Title: SELPLG, P-selectin glycoprotein ligand 1, Homo sapiens

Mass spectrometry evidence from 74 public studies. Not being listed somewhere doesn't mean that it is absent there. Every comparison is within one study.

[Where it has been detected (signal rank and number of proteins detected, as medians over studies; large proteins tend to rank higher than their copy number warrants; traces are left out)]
• AMO-1 cells — #460 of 5300 (1 study)
• CD4+ CAR-T cells — #840 of 5100 (1 study)
• bone marrow plasma cells — #830 of 2800 (1 study)
• MM.1S cells — #1200 of 5400 (7 studies, 320 to 2300)
• T cells — #1200 of 5100 (3 studies, 1100 to 2300)
• MOLM-13 cells — #1500 of 7600 (2 studies, 1400 to 1600)
• KG-1a cells — #1500 of 6000 (1 study)
• EOL-1 cells — #1500 of 5900 (1 study)
• CD8+ CAR-T cells — #1700 of 6400 (1 study)
• neutrophils — #1300 of 3200 (3 studies, 900 to 2100)
• ML-2 cells — #1800 of 5800 (1 study)
• KG-1 cells — #1900 of 6000 (1 study)
• OPM-2 cells — #2200 of 8100 (1 study)
• monocytes — #1600 of 3900 (1 study)
• RPMI-8226 cells — #2000 of 6200 (2 studies, 1400 to 2500)
• blood neutrophils — #1800 of 4000 (5 studies, 580 to 3000)
• OCI-AML5 cells — #2300 of 5900 (1 study)
• PLB-985 cells — #2300 of 5900 (1 study)
• Jurkat cells — #2900 of 8400 (3 studies, 1600 to 4400)
• MV4-11 cells — #2500 of 6000 (3 studies, 1000 to 3500)
• peripheral blood mononuclear cells — #2500 of 6300 (2 studies, 1600 to 3500)
• KMS-34 cells — #2200 of 4700 (1 study)
• OCI-AML2 cells — #2400 of 5200 (2 studies, 2200 to 2600)
• HEL cells — #2500 of 5500 (1 study)
• MUTZ-3 cells — #2200 of 4200 (1 study)
• monocyte-derived macrophages — #2400 of 5000 (2 studies, 2200 to 2700)
• SET-2 cells — #2700 of 5900 (1 study)
• ME-1 cells — #2600 of 5800 (1 study)
• OCI-AML3 cells — #2700 of 5200 (2 studies)
• regulatory T cells — #2100 of 3100 (1 study)
• U-937 cells — #2700 of 5100 (2 studies, 1900 to 3600)
• activated CD4+ T cells — #2300 of 3400 (1 study)
• MM6 cells — #3100 of 5900 (1 study)
• leukemic stem/progenitor cells — #3600 of 7800 (1 study)
• SKM-1 cells — #3200 of 6000 (1 study)
• AML cells — #3200 of 6000 (1 study)
• CD4+ T cells — #3700 of 7700 (2 studies, 2800 to 4600)
• naive T cells — #3200 of 5400 (1 study)
• UT-7 cells — #3300 of 5900 (1 study)
• PL-21 cells — #3300 of 5700 (1 study)
• memory T cells — #3200 of 5500 (1 study)
• SIG-M5 cells — #3500 of 5800 (1 study)
• bronchoalveolar lavage fluid — #3100 of 4600 (1 study)
• CD4+CCR6- T cells — #3300 of 5000 (1 study)
• TEX cells — #3900 of 6800 (1 study)
• lymphoma cell lines — #4600 of 9100 (1 study)
• HL-60 cells — #3800 of 5700 (1 study)
• THP-1 cells — #4000 of 6200 (3 studies, 3000 to 4100)
• MEG-01 cells — #4500 of 7300 (2 studies, 4000 to 5000)
• iPSC-derived macrophages — #5100 of 9100 (1 study)
• LP-1 cells — #5200 of 8100 (1 study)
• mobilized peripheral blood CD34+ cells — #5400 of 8300 (1 study)
• NCI-H929 cells — #5500 of 8500 (1 study)
• head and neck squamous cell carcinoma tumor — #6000 of 9200 (1 study)

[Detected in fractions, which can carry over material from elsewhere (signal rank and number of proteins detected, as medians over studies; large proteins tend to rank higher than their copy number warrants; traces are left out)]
• MM.1S cells, cell surface — #3 of 2900 (1 study)
• myeloma cell lines, cell surface — #27 of 850 (1 study)
• L363 cells, cell surface — #60 of 3000 (1 study)
• AMO-1 cells, cell surface — #69 of 2600 (3 studies, 16 to 98)
• CD4+ T cells, cell surface — #32 of 420 (1 study)
• RPMI 8226 cells, cell surface — #86 of 2900 (2 studies, 85 to 86)
• regulatory T cells, extracellular vesicles — #99 of 840 (1 study)
• monocytes, cell surface — #80 of 500 (1 study)
• myeloma plasma cells, cell surface — #170 of 2000 (1 study)
• natural killer cells, extracellular vesicles — #100 of 700 (1 study)
• CD8+ T cells, extracellular vesicles — #110 of 580 (1 study)
• CD4+ T cells, extracellular vesicles — #180 of 1000 (1 study)
• blood plasma, extracellular vesicles — #200 of 1200 (2 studies, 180 to 220)
• PLB-985 cells, extracellular vesicles — #240 of 1400 (1 study)
• THP-1 cells, cell surface — #160 of 540 (1 study)
• ARH-77 cells, cell surface — #430 of 2500 (1 study)
• plasma cells, cell surface — #520 of 3500 (1 study)
• Jurkat cells, extracellular vesicles — #670 of 4100 (2 studies, 390 to 960)
• PLB-985 cells, extracellular vesicles (Homo sapiens with Aspergillus fumigatus) — #440 of 1500 (1 study)
• EBV B lymphoblastoid cells, cell surface — #660 of 2700 (1 study)

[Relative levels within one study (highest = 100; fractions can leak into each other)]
• EBV B lymphoblastoid cells cell surface 100, BEL-1 cells cell surface 2
• MOLM-13 cells 100, KG-1a cells 94, EOL-1 cells 89, ML-2 cells 67, down to Mono-Mac-6 cells 10
• TALL-104 cells 100, ALL-SIL cells 72, P12-ICHIKAWA cells 54, Jurkat cells 54, down to NALM-16 cells 11
• Jurkat cells 100
• U266 cells extracellular vesicles 100, MM.1S cells extracellular vesicles 66, H929 cells extracellular vesicles 6

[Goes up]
• 14 days on 2D polystyrene vs day 0 [CD34-positive hematopoietic stem cells from mobilized peripheral blood of healthy donors, expanded in vitro]: 4.1x (n=4)
• 14 days on 3D PDMS scaffolds vs day 0 [CD34-positive hematopoietic stem cells from mobilized peripheral blood of healthy donors, expanded in vitro]: 4.4x (n=4)
• rosiglitazone vs DMSO (8 days) [in vitro differentiated human SGBS adipocytes]: 2x (n=3)

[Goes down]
• polychromatophilic stage vs late basophilic stage [FACS-sorted erythroid cells from in vitro differentiation of human CD34+ hematopoietic stem and progenitor cells]: 2.1x (n=4)
• imatinib-resistant ImR vs parental K562, both drug-free [human K562 chronic myeloid leukemia cells and their imatinib-resistant derivative ImR]: 2.1x (n=4)
• E14 (1 µM, 18 h) vs DMSO [human MM.1S multiple myeloma cells]: 1.7x (n=4)
• 100 nM crenolanib vs DMSO control [extracellular vesicles secreted by human MOLM-14 acute myeloid leukemia cells]: 1.4x (n=3)
• CAF-induced MDSC vs immature dendritic cells [monocyte-derived myeloid cells from healthy human blood donors]: 6.2x (n=3)
• 10 µM TCBPA vs DMSO (8 days) [in vitro differentiated human SGBS adipocytes]: 2.3x (n=4)
• Semliki Forest virus infection vs mock [human THP-1 cells]: 2.6x (n=4)

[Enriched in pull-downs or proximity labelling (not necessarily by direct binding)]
• anti-PD-L1 proximity biotinylation pull-down vs IgG1 isotype control [streptavidin pull-downs of surface proximity-biotinylated proteins from human BLM melanoma cells]: 4.2x (n=3)
• StcE E447D pull-down vs unenriched lysate [StcE E447D mucin pull-downs from human K562 leukemia cell lysate vs human K562 leukemia cell lysate]: 800x (n=3)
• galectin-9 IP vs isotype IgG IP [anti-galectin-9 immunoprecipitates from human monocyte-derived dendritic cells vs anti-IgG isotype control immunoprecipitates from human monocyte-derived dendritic cells]: quantified only in Gal9 IP (n=3)

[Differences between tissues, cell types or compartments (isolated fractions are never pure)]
• 30,000 g pellet vs 10,000 g pellet [extracellular vesicles from conditioned medium of human Jurkat cells]: 2.3x higher (n=3)
• 100,000 g pellet vs 10,000 g pellet [extracellular vesicles from conditioned medium of human Jurkat cells]: 2.5x higher (n=3)
• regulatory T cells vs conventional CD4+ T cells [Homo sapiens]: 2.3x higher (n=3)
• RS4;11 B-ALL cells vs EBV B lymphoblastoid cells [Homo sapiens cell surface]: quantified only in EBV B cells (n=3)

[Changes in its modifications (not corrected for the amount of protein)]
• S389 phosphorylation (Q14242): z-VAD-FMK added to carfilzomib vs carfilzomib alone [human MM.1S multiple myeloma cells]: 2.5x higher (n=3)
• S409 phosphorylation (Q14242): overnight delay vs direct processing, both snap-frozen [mononuclear cells from acute myeloid leukemia patient blood, snap-frozen]: 6.9x higher (n=2)
• T393 phosphorylation (Q14242): z-VAD-FMK added to carfilzomib vs carfilzomib alone [human MM.1S multiple myeloma cells]: 1.9x higher (n=3)
• T393 phosphorylation (Q14242): SCF (8 min) vs untreated [human skin-derived mast cells cultured from skin]: 1.8x lower (n=3)
• T393 phosphorylation (Q14242): SCF (30 min) vs untreated [human skin-derived mast cells cultured from skin]: 2.1x lower (n=3)
• T393 phosphorylation (Q14242): SCF (8 min) vs untreated [human skin-derived mast cells cultured from foreskin tissue]: 1.8x lower (n=3)
• T393 phosphorylation (Q14242): SCF (30 min) vs untreated [human skin-derived mast cells cultured from foreskin tissue]: 2.1x lower (n=3)
• T406 phosphorylation (Q14242): overnight delay vs direct processing, both snap-frozen [mononuclear cells from acute myeloid leukemia patient blood, snap-frozen]: 4.8x higher (n=2)